GOT1 Aspartate aminotransferase, cytoplasmic in Macaca fascicularis

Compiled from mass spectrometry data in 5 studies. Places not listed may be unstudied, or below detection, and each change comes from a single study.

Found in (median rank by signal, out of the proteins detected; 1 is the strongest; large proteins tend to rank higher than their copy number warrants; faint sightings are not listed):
- cerebral cortex [#84 of 5300 (1 study)]
- spinal cord [#88 of 5200 (1 study)]
- liver [#250 of 4300 (1 study)]
- sperm [#210 of 1500 (1 study)]
- cerebrospinal fluid [#440 of 640 (1 study)]

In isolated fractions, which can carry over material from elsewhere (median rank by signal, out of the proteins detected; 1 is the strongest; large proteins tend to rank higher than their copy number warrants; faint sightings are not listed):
- cerebral cortex, synaptosomes [#230 of 7900 (1 study)]